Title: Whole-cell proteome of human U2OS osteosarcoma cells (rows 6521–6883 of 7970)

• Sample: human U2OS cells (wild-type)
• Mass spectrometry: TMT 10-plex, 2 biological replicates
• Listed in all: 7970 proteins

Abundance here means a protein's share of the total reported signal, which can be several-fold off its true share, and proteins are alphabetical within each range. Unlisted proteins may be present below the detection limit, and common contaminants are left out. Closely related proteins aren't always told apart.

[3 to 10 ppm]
Protein Abitram (ABITRAM) [Q9NX38]; Lysophosphatidic acid phosphatase type 6 (ACP6) [Q9NPH0]; Probable inactive tRNA-specific adenosine deaminase-like protein 3 (ADAT3) [Q96EY9]; Adenylate cyclase type 9 (ADCY9) [O60503]; Retinal dehydrogenase 2 (ALDH1A2) [O94788]; Dol-P-Man:Man(5)GlcNAc(2)-PP-Dol alpha-1,3-mannosyltransferase (ALG3) [Q92685]; Polyunsaturated fatty acid 5-lipoxygenase (ALOX5) [P09917]; Ankyrin repeat domain-containing protein 13A (ANKRD13A/ANKRD13D) [Q8IZ07]; Amyloid-beta A4 precursor protein-binding family A member 2 (APBA2) [Q99767]; DNA-(apurinic or apyrimidinic site) endonuclease 2 (APEX2) [Q9UBZ4]; Brefeldin A-inhibited guanine nucleotide-exchange protein 3 (ARFGEF3) [Q5TH69]; ADP-ribosylation factor-like protein 5A (ARL5A) [Q9Y689]; Alpha-tubulin N-acetyltransferase 1 (ATAT1) [Q5SQI0]; Polyamine-transporting ATPase 13A2 (ATP13A2) [Q9NQ11]; UDP-GalNAc:beta-1,3-N-acetylgalactosaminyltransferase 1 (B3GALNT1) [O75752].
N-acetyllactosaminide beta-1,3-N-acetylglucosaminyltransferase 2 (B3GNT2) [Q9NY97]; Beta-1,4-galactosyltransferase 3 (B4GALT3) [O60512]; Dehydrogenase/reductase SDR family member 6 (BDH2) [Q9BUT1]; Bridging integrator 3 (BIN3) [Q9NQY0]; Bridge-like lipid transfer protein family member 3B (BLTP3B) [A0JNW5]; Basic helix-loop-helix ARNT-like protein 1 (BMAL1) [O00327]; Bone morphogenetic protein receptor type-1A (BMPR1A) [P36894]; Bone morphogenetic protein receptor type-2 (BMPR2) [Q13873]; BolA-like protein 1 (BOLA1) [Q9Y3E2]; Transcription factor IIIB 90 kDa subunit (BRF1) [Q92994]; BRI3-binding protein (BRI3BP) [Q8WY22]; BTB/POZ domain-containing protein 10 (BTBD10) [Q9BSF8]; Biotinidase (BTD) [P43251]; Uncharacterized protein C15orf39 (C15orf39) [Q6ZRI6]; Uncharacterized protein C19orf47 (C19orf47) [Q8N9M1].
Uncharacterized protein C8orf88 (C8orf88) [P0DMB2]; VWFA and cache domain-containing protein 1 (CACHD1) [Q5VU97]; Caspase-9 (CASP9) [P55211]; Cytosolic arginine sensor for mTORC1 subunit 2 (CASTOR2) [A6NHX0]; Caveolae-associated protein 3 (CAVIN3) [Q969G5]; Coiled-coil domain-containing protein 174 (CCDC174) [Q6PII3]; CCN family member 2 (CCN2) [P29279]; Cell cycle progression protein 1 (CCPG1) [Q9ULG6]; CD70 antigen (CD70) [P32970]; CD82 antigen (CD82) [P27701]; Anaphase-promoting complex subunit CDC26 (CDC26) [Q8NHZ8]; Cdc42 effector protein 3 (CDC42EP3) [Q9UKI2]; Cyclin-dependent kinase inhibitor 1 (CDKN1A) [P38936]; Cyclin-dependent kinase inhibitor 1B (CDKN1B) [P46527]; Chromatin remodeling regulator CECR2 (CECR2) [Q9BXF3].
Centrosomal protein of 120 kDa (CEP120) [Q8N960]; Choline/ethanolaminephosphotransferase 1 (CEPT1) [Q9Y6K0]; Ceramide synthase 5 (CERS5) [Q8N5B7]; Cilia- and flagella-associated protein 418 (CFAP418) [Q96NL8]; Coiled-coil-helix-coiled-coil-helix domain-containing protein 7 (CHCHD7) [Q9BUK0]; Charged multivesicular body protein 1b (CHMP1B) [Q7LBR1]; Carbohydrate sulfotransferase 12 (CHST12) [Q9NRB3]; Chondroitin sulfate synthase 1 (CHSY1) [Q86X52]; Cytosolic iron-sulfur assembly component 3 (CIAO3) [Q9H6Q4]; Corepressor interacting with RBPJ 1 (CIR1) [Q86X95]; CDGSH iron-sulfur domain-containing protein 3, mitochondrial (CISD3) [P0C7P0]; Circadian locomoter output cycles protein kaput (CLOCK) [O15516]; Clathrin heavy chain 2 (CLTCL1) [P53675]; Citramalyl-CoA lyase, mitochondrial (CLYBL) [Q8N0X4]; C-Maf-inducing protein (CMIP) [Q8IY22].
Cap-specific mRNA (nucleoside-2'-O-)-methyltransferase 2 (CMTR2) [Q8IYT2]; CCR4-NOT transcription complex subunit 6 (CNOT6) [Q9ULM6]; CB1 cannabinoid receptor-interacting protein 1 (CNRIP1) [Q96F85]; Collagen alpha-1(XI) chain (COL11A1) [P12107]; COMM domain-containing protein 7 (COMMD7) [Q86VX2]; Coordinator of PRMT5 and differentiation stimulator (COPRS) [Q9NQ92]; Centrosomal P4.1-associated protein (CPAP) [Q9HC77]; Carboxypeptidase M (CPM) [P14384]; Copine-4 (CPNE4) [Q96A23]; Protein cereblon (CRBN) [Q96SW2]; Carboxy-terminal domain RNA polymerase II polypeptide A small phosphatase 1 (CTDSP1) [Q9GZU7]; Ubiquitin carboxyl-terminal hydrolase CYLD (CYLD) [Q9NQC7]; Disheveled-associated activator of morphogenesis 2 (DAAM2) [Q86T65]; Protein DBF4 homolog A (DBF4) [Q9UBU7]; DDB1- and CUL4-associated factor 10 (DCAF10) [Q5QP82].
DDB1- and CUL4-associated factor 15 (DCAF15) [Q66K64]; m7GpppN-mRNA hydrolase (DCP2) [Q8IU60]; ATP-dependent DNA helicase DDX11 (DDX11) [Q96FC9]; Probable ATP-dependent RNA helicase DDX59 (DDX59) [Q5T1V6]; Peroxisomal 2,4-dienoyl-CoA reductase [(3E)-enoyl-CoA-producing] (DECR2) [Q9NUI1]; DEP domain-containing protein 7 (DEPDC7) [Q96QD5]; Diacylglycerol O-acyltransferase 1 (DGAT1) [O75907]; Diacylglycerol kinase delta (DGKD) [Q16760]; Putative pre-mRNA-splicing factor ATP-dependent RNA helicase DHX32 (DHX32) [Q7L7V1]; DmX-like protein 1 (DMXL1) [Q9Y485]; DnaJ homolog subfamily C member 14 (DNAJC14) [Q6Y2X3]; DnaJ homolog subfamily C member 25 (DNAJC25) [Q9H1X3]; Deoxyribonuclease-1-like 1 (DNASE1L1) [P49184]; Dermatan-sulfate epimerase (DSE) [Q9UL01]; Segment polarity protein dishevelled homolog DVL-1 (DVL1/DVL1P1) [O14640].
Transcription factor E4F1 (E4F1) [Q66K89]; ER degradation-enhancing alpha-mannosidase-like protein 2 (EDEM2) [Q9BV94]; Etoposide-induced protein 2.4 homolog (EI24) [O14681]; Eukaryotic translation initiation factor 4E-binding protein 1 (EIF4EBP1) [Q13541]; ETS domain-containing protein Elk-1 (ELK1) [P19419]; ER membrane protein complex subunit 6 (EMC6) [Q9BV81]; ER membrane protein complex subunit 9 (EMC9) [Q9Y3B6]; Epithelial cell adhesion molecule (EPCAM) [P16422]; 40-kDa huntingtin-associated protein (F8A1) [P23610]; Protein FAM133B (FAM133B/FAM133A) [Q5BKY9]; Uncharacterized protein FAM241A (FAM241A) [Q8N8J7]; Fanconi anemia group E protein (FANCE) [Q9HB96]; FERM, ARHGEF and pleckstrin domain-containing protein 1 (FARP1) [Q9Y4F1]; Tumor necrosis factor receptor superfamily member 6 (FAS) [P25445]; F-box/LRR-repeat protein 15 (FBXL15) [Q9H469].
F-box/LRR-repeat protein 6 (FBXL6) [Q8N531]; F-box only protein 17 (FBXO17) [Q96EF6]; F-box/WD repeat-containing protein 9 (FBXW9) [Q5XUX1]; Fibroblast growth factor 2 (FGF2) [P09038]; FHF complex subunit HOOK-interacting protein 1A (FHIP1A) [Q05DH4]; FIGNL1-interacting regulator of recombination and mitosis (FIRRM) [Q9NSG2]; Protein FMC1 homolog (FMC1) [Q96HJ9]; Forkhead box protein M1 (FOXM1) [Q08050]; Forkhead box protein O3 (FOXO3) [O43524]; Ferric-chelate reductase 1 (FRRS1) [Q6ZNA5]; Follistatin-related protein 3 (FSTL3) [O95633]; Frizzled-2 (FZD2) [Q14332]; Fizzy-related protein homolog (FZR1) [Q9UM11]; N-acetylgalactosamine kinase (GALK2) [Q01415]; Polypeptide N-acetylgalactosaminyltransferase 18 (GALNT18) [Q6P9A2].
GDP-D-glucose phosphorylase 1 (GDPGP1) [Q6ZNW5]; Glucose-induced degradation protein 4 homolog (GID4) [Q8IVV7]; Vasculin (GPBP1) [Q86WP2]; G-protein coupled receptor 39 (GPR39) [O43194]; Retinoic acid-induced protein 3 (GPRC5A) [Q8NFJ5]; G-protein-signaling modulator 2 (GPSM2) [P81274]; Protein Aster-A (GRAMD1A) [Q96CP6]; Protein HEG homolog 1 (HEG1) [Q9ULI3]; Adenosine 5'-monophosphoramidase HINT3 (HINT3) [Q9NQE9]; Zinc finger protein 40 (HIVEP1) [P15822]; High mobility group protein HMGI-C (HMGA2) [P52926]; HMG domain-containing protein 3 (HMGXB3) [Q12766]; Homeobox protein Hox-C10 (HOXC10) [Q9NYD6]; Inhibitor of Bruton tyrosine kinase (IBTK) [Q9P2D0]; Interferon gamma receptor 1 (IFNGR1) [P15260].
Interferon-related developmental regulator 2 (IFRD2) [Q12894]; Intraflagellar transport protein 46 homolog (IFT46) [Q9NQC8]; Intraflagellar transport protein 81 homolog (IFT81) [Q8WYA0]; Mitochondrial inner membrane protease subunit 2 (IMMP2L) [Q96T52]; INO80 complex subunit D (INO80D) [Q53TQ3]; IQ motif and SEC7 domain-containing protein 1 (IQSEC1) [Q6DN90]; Interferon regulatory factor 2 (IRF2) [P14316]; Insulin gene enhancer protein ISL-1 (ISL1/ISL2) [P61371]; Inositol 1,4,5-trisphosphate-gated calcium channel ITPR2 (ITPR2) [Q14571]; Protein jagged-1 (JAG1) [P78504]; Jerky protein homolog (JRK) [O75564]; Kelch repeat and BTB domain-containing protein 2 (KBTBD2) [Q8IY47]; Voltage-gated potassium channel subunit beta-2 (KCNAB2) [Q13303]; BTB/POZ domain-containing protein KCTD18 (KCTD18) [Q6PI47]; ER lumen protein-retaining receptor 3 (KDELR3) [O43731].
Lysine-specific histone demethylase 2 (KDM1B) [Q8NB78]; Kinesin-like protein KIF1A (KIF1A) [Q12756]; Kelch-like protein 22 (KLHL22) [Q53GT1]; Kelch-like protein 9 (KLHL9/KLHL13) [Q9P2J3]; KxDL motif-containing protein 1 (KXD1) [Q9BQD3]; EKC/KEOPS complex subunit LAGE3 (LAGE3) [Q14657]; Leukocyte receptor cluster member 1 (LENG1) [Q96BZ8]; Galectin-related protein (LGALSL) [Q3ZCW2]; DNA ligase 4 (LIG4) [P49917]; LIM domain kinase 1 (LIMK1) [P53667]; Leucine-rich repeat-containing protein 45 (LRRC45) [Q96CN5]; Latent-transforming growth factor beta-binding protein 3 (LTBP3) [Q9NS15]; Macrophage immunometabolism regulator (MACIR) [Q96GV9]; MAD2L1-binding protein (MAD2L1BP) [Q15013]; Transcription factor MafG (MAFG) [O15525].
Melanoma-associated antigen 6 (MAGEA6/MAGEA2) [P43360]; Melanoma-associated antigen D4 (MAGED4) [Q96JG8]; Epididymis-specific alpha-mannosidase (MAN2B2) [Q9Y2E5]; Dual specificity mitogen-activated protein kinase kinase 5 (MAP2K5) [Q13163]; Mitogen-activated protein kinase kinase kinase 6 (MAP3K6) [O95382]; MAP/microtubule affinity-regulating kinase 3 (MARK3) [P27448]; Microtubule-associated serine/threonine-protein kinase 2 (MAST2) [Q6P0Q8]; Matrilin-3 (MATN3) [O15232]; Microcephalin (MCPH1) [Q8NEM0]; Microspherule protein 1 (MCRS1) [Q96EZ8]; Histone-lysine N-methyltransferase MECOM (MECOM) [Q03112]; Mediator of RNA polymerase II transcription subunit 30 (MED30) [Q96HR3]; N(6)-adenosine-methyltransferase non-catalytic subunit METTL14 (METTL14) [Q9HCE5]; Molybdate-anion transporter (MFSD5) [Q6N075]; Malonyl-CoA decarboxylase, mitochondrial (MLYCD) [O95822].
MPN domain-containing protein (MPND) [Q8N594]; RNA-binding protein Musashi homolog 1 (MSI1) [O43347]; MSL complex subunit 3B (MSL3B) [P0C860]; Methionine-R-sulfoxide reductase B3 (MSRB3) [Q8IXL7]; Mdm2-binding protein (MTBP) [Q96DY7]; Mitochondrial fission regulator 2 (MTFR2) [Q6P444]; Bifunctional methylenetetrahydrofolate dehydrogenase/cyclohydrolase 2, mitochondrial (MTHFD2L) [Q9H903]; Myotubularin (MTM1) [Q13496]; Phosphatidylinositol-3,5-bisphosphate 3-phosphatase MTMR4 (MTMR4) [Q9NYA4]; Nuclear receptor coactivator 7 (NCOA7) [Q8NI08]; Arginine-hydroxylase NDUFAF5, mitochondrial (NDUFAF5) [Q5TEU4]; NADH dehydrogenase [ubiquinone] flavoprotein 3, mitochondrial (NDUFV3) [P56181]; Nectin-1 (NECTIN1) [Q15223]; Nectin-3 (NECTIN3) [Q9NQS3]; Nuclear envelope integral membrane protein 1 (NEMP1) [O14524].
NHS-like protein 2 (NHSL2) [Q5HYW2]; NLR family member X1 (NLRX1) [Q86UT6]; Nuclear receptor subfamily 1 group D member 2 (NR1D2) [Q14995]; Nuclear receptor subfamily 2 group C member 1 (NR2C1) [P13056]; COUP transcription factor 2 (NR2F2/NR2F1) [P24468]; Nuclear receptor-interacting protein 3 (NRIP3) [Q9NQ35]; 7-methylguanosine phosphate-specific 5'-nucleotidase (NT5C3B) [Q969T7]; Iron-sulfur cluster transfer protein NUBPL (NUBPL) [Q8TB37]; NAD-capped RNA hydrolase NUDT12 (NUDT12) [Q9BQG2]; Mitochondrial coenzyme A diphosphatase NUDT8 (NUDT8) [Q8WV74]; Noelin-2 (OLFM2) [O95897]; OTU domain-containing protein 5 (OTUD5) [Q96G74]; PAN2-PAN3 deadenylation complex catalytic subunit PAN2 (PAN2) [Q504Q3]; Pantothenate kinase 2, mitochondrial (PANK2) [Q9BZ23]; Protein mono-ADP-ribosyltransferase PARP16 (PARP16) [Q8N5Y8].
Pterin-4-alpha-carbinolamine dehydratase (PCBD1) [P61457]; Polycomb group RING finger protein 1 (PCGF1) [Q9BSM1]; Protein piccolo (PCLO) [Q9Y6V0]; Procollagen C-endopeptidase enhancer 2 (PCOLCE2) [Q9UKZ9]; Prenylcysteine oxidase 1-like (PCYOX1L) [Q8NBM8]; Platelet-derived growth factor receptor alpha (PDGFRA) [P16234]; 6-phosphofructo-2-kinase/fructose-2,6-bisphosphatase 4 (PFKFB4/PFKFB1) [Q16877]; Phosphatase and actin regulator 2 (PHACTR2) [O75167]; Phagosome assembly factor 1 (PHAF1) [Q9BSU1]; PHD finger protein 13 (PHF13) [Q86YI8]; Pleckstrin homology-like domain family B member 3 (PHLDB3/C16orf89) [Q6NSJ2]; Protein PHTF2 (PHTF2) [Q8N3S3]; GPI alpha-1,2-mannosyltransferase 3 (PIGB) [Q92521]; GPI ethanolamine phosphate transferase 2, catalytic subunit (PIGG) [Q5H8A4]; GPI ethanolamine phosphate transferase 1 (PIGN) [O95427].
E3 ubiquitin-protein ligase Praja-2 (PJA2) [O43164]; Urokinase-type plasminogen activator (PLAU) [P00749]; Pleckstrin homology domain-containing family M member 2 (PLEKHM2) [Q8IWE5]; Plexin-A3 (PLXNA3) [P51805]; Phorbol-12-myristate-13-acetate-induced protein 1 (PMAIP1) [Q13794]; Paraneoplastic antigen Ma1 (PNMA1) [Q8ND90]; POC1 centriolar protein homolog A (POC1A) [Q8NBT0]; Centrosomal protein POC5 (POC5) [Q8NA72]; DNA-directed RNA polymerases I, II, and III subunit RPABC2 (POLR2F) [P61218]; DNA-directed RNA polymerase III subunit RPC6 (POLR3F) [Q9H1D9]; POTE ankyrin domain family member E (POTEE) [Q6S8J3]; Protein kinase C theta type (PRKCQ) [Q04759]; Protein arginine N-methyltransferase 7 (PRMT7) [Q9NVM4]; Exopolyphosphatase PRUNE1 (PRUNE1) [Q86TP1]; Proline-serine-threonine phosphatase-interacting protein 2 (PSTPIP2) [Q9H939].
Tyrosine-protein phosphatase non-receptor type 9 (PTPN9) [P43378]; Protein preY, mitochondrial (PYURF) [Q96I23]; Helicase ARIP4 (RAD54L2) [Q9Y4B4]; Ras association domain-containing protein 7 (RASSF7) [Q02833]; Retinoblastoma-like protein 2 (RBL2) [Q08999]; RING finger and CHY zinc finger domain-containing protein 1 (RCHY1) [Q96PM5]; Transcription factor RFX3 (RFX3) [P48380]; Regulatory factor X-associated protein (RFXAP) [O00287]; Regulating synaptic membrane exocytosis protein 4 (RIMS4) [Q9H426]; E3 ubiquitin-protein ligase RNF115 (RNF115) [Q9Y4L5]; E3 ubiquitin-protein ligase RNF123 (RNF123) [Q5XPI4]; E3 ubiquitin-protein ligase RNF138 (RNF138) [Q8WVD3]; E3 ubiquitin-protein ligase RNF139 (RNF139) [Q8WU17]; E3 ubiquitin-protein ligase RNF14 (RNF14) [Q9UBS8]; E3 ubiquitin-protein ligase RNF168 (RNF168) [Q8IYW5].
E3 ubiquitin-protein ligase NRDP1 (RNF41) [Q9H4P4]; E3 ubiquitin-protein ligase RNF8 (RNF8) [O76064]; E3 ubiquitin-protein ligase RNFT2 (RNFT2) [Q96EX2]; Tyrosine-protein kinase transmembrane receptor ROR2 (ROR2) [Q01974]; Ribonuclease P protein subunit p21 (RPP21) [Q9H633]; Rhotekin-2 (RTKN2) [Q8IZC4]; Retinoic acid receptor RXR-alpha (RXRA) [P19793]; Succinate dehydrogenase assembly factor 2, mitochondrial (SDHAF2) [Q9NX18]; Succinate dehydrogenase [ubiquinone] cytochrome b small subunit, mitochondrial (SDHD) [O14521]; Serine dehydratase-like (SDSL) [Q96GA7]; Vesicle-trafficking protein SEC22a (SEC22A) [Q96IW7]; Selenocysteine insertion sequence-binding protein 2-like (SECISBP2L) [Q93073]; Glia-derived nexin (SERPINE2) [P07093]; Histone-lysine N-methyltransferase SETD5 (SETD5) [Q9C0A6]; Seizure 6-like protein 2 (SEZ6L2) [Q6UXD5].
SH2B adapter protein 1 (SH2B1) [Q9NRF2]; Suppressor of IKBKE 1 (SIKE1) [Q9BRV8]; Natural resistance-associated macrophage protein 2 (SLC11A2) [P49281]; Mitochondrial basic amino acids transporter (SLC25A29) [Q8N8R3]; Proton-coupled zinc antiporter SLC30A5 (SLC30A5) [Q8TAD4]; Proton-coupled zinc antiporter SLC30A9, mitochondrial (SLC30A9) [Q6PML9]; CMP-sialic acid transporter (SLC35A1) [P78382]; Glucose-6-phosphate exchanger SLC37A4 (SLC37A4) [O43826]; Sodium-coupled neutral amino acid transporter 7 (SLC38A7) [Q9NVC3]; Probable RNA polymerase II nuclear localization protein SLC7A6OS (SLC7A6OS) [Q96CW6]; SMC5-SMC6 complex localization factor protein 1 (SLF1) [Q9BQI6]; Essential MCU regulator, mitochondrial (SMDT1) [Q9H4I9]; Nonsense-mediated mRNA decay factor SMG5 (SMG5) [Q9UPR3]; Transcription factor Sp4 (SP4) [Q02446]; Spermatogenesis-associated protein 2 (SPATA2) [Q9UM82].
Signal peptidase complex subunit 1 (SPCS1) [Q9Y6A9]; Signal peptide peptidase-like 2A (SPPL2A) [Q8TCT8]; Signal peptide peptidase-like 3 (SPPL3) [Q8TCT6]; SLIT-ROBO Rho GTPase-activating protein 1 (SRGAP1) [Q7Z6B7]; Serine/arginine-rich splicing factor 8 (SRSF8) [Q9BRL6]; SS18-like protein 2 (SS18L2) [Q9UHA2]; STARD3 N-terminal-like protein (STARD3NL) [O95772]; Serine/threonine-protein kinase 17B (STK17B) [O94768]; Stomatin-like protein 1 (STOML1) [Q9UBI4]; STAGA complex 65 subunit gamma (SUPT7L) [O94864]; Rho GTPase-activating protein SYDE1 (SYDE1) [Q6ZW31]; Synaptotagmin-11 (SYT11) [Q9BT88]; Transcriptional adapter 2-alpha (TADA2A) [O75478]; TATA box-binding protein-associated factor RNA polymerase I subunit A (TAF1A) [Q15573]; RISC-loading complex subunit TARBP2 (TARBP2) [Q15633].
Trichohyalin (TCHH) [Q07283]; Tectonic-3 (TCTN3) [Q6NUS6]; Tyrosyl-DNA phosphodiesterase 1 (TDP1) [Q9NUW8]; Telomerase protein component 1 (TEP1) [Q99973]; Testis-expressed protein 30 (TEX30) [Q5JUR7]; Transcription factor E3 (TFE3) [P19532]; Transforming growth factor beta-3 proprotein (TGFB3) [P10600]; Treslin (TICRR) [Q7Z2Z1]; TRAF-interacting protein with FHA domain-containing protein A (TIFA) [Q96CG3]; Serine/threonine-protein kinase tousled-like 1 (TLK1) [Q9UKI8]; Transmembrane 7 superfamily member 3 (TM7SF3) [Q9NS93]; Transmembrane protein 128 (TMEM128) [Q5BJH2]; Transmembrane protein 179B (TMEM179B) [Q7Z7N9]; Transmembrane protein 256 (TMEM256) [Q8N2U0]; Transmembrane protein 59 (TMEM59) [Q9BXS4].
Tropomodulin-1 (TMOD1) [P28289]; Transmembrane and ubiquitin-like domain-containing protein 1 (TMUB1) [Q9BVT8]; TOM1-like protein 2 (TOM1L2) [Q6ZVM7]; Transcriptional-regulating factor 1 (TRERF1) [Q96PN7]; tRNA methyltransferase 10 homolog A (TRMT10A) [Q8TBZ6]; Trophinin (TRO) [Q12816]; Short transient receptor potential channel 4-associated protein (TRPC4AP) [Q8TEL6]; Transient receptor potential cation channel subfamily V member 4 (TRPV4) [Q9HBA0]; tRNA-splicing endonuclease subunit Sen15 (TSEN15) [Q8WW01]; Tetraspanin-13 (TSPAN13) [O95857]; Tetratricopeptide repeat protein 13 (TTC13) [Q8NBP0]; Tetratricopeptide repeat protein 31 (TTC31) [Q49AM3]; Tetratricopeptide repeat protein 7A (TTC7A) [Q9ULT0]; Alpha-tocopherol transfer protein-like (TTPAL) [Q9BTX7]; Tubulin beta-4A chain (TUBB4A) [P04350].
Thioredoxin domain-containing protein 16 (TXNDC16) [Q9P2K2]; Non-receptor tyrosine-protein kinase TYK2 (TYK2) [P29597]; UBAP1-MVB12-associated (UMA)-domain containing protein 1 (UMAD1) [C9J7I0]; Ubiquitin carboxyl-terminal hydrolase 20 (USP20) [Q9Y2K6]; Ubiquitin carboxyl-terminal hydrolase 38 (USP38) [Q8NB14]; Vezatin (VEZT) [Q9HBM0]; Vitamin K epoxide reductase complex subunit 1-like protein 1 (VKORC1L1) [Q8N0U8]; Vacuolar ATPase assembly protein VMA12 (VMA12) [Q8N511]; GATOR2 complex protein WDR24 (WDR24) [Q96S15]; WD repeat-containing protein 47 (WDR47) [O94967]; WD repeat-containing protein 54 (WDR54) [Q9H977]; Protein Wnt-5a (WNT5A) [P41221]; Wilms tumor protein (WT1) [P19544]; WW domain-containing transcription regulator protein 1 (WWTR1) [Q9GZV5]; X antigen family member 1 (XAGE1A) [Q9HD64].
DNA repair protein complementing XP-C cells (XPC) [Q01831]; Xylosyltransferase 2 (XYLT2) [Q9H1B5]; YY1-associated factor 2 (YAF2) [Q8IY57]; Zinc finger and BTB domain-containing protein 11 (ZBTB11) [O95625]; Protein archease (ZBTB8OS) [Q8IWT0]; Zinc finger CCHC domain-containing protein 2 (ZCCHC2) [Q9C0B9]; Zinc finger CCHC domain-containing protein 24 (ZCCHC24) [Q8N2G6]; Palmitoyltransferase ZDHHC18 (ZDHHC18) [Q9NUE0]; AN1-type zinc finger protein 5 (ZFAND5) [O76080]; Zinc finger homeobox protein 4 (ZFHX4) [Q86UP3]; Zinc finger protein 292 (ZNF292) [O60281]; Zinc finger protein 316 (ZNF316) [A6NFI3]; Zinc finger protein 428 (ZNF428) [Q96B54]; Zinc finger protein 692 (ZNF692) [Q9BU19]; Zinc finger protein 787 (ZNF787) [Q6DD87].
E3 ubiquitin-protein ligase ZNRF2 (ZNRF2) [Q8NHG8]; Zinc finger and SCAN domain-containing protein 31 (ZSCAN31) [Q96LW9]; Protein zyg-11 homolog B (ZYG11B) [Q9C0D3].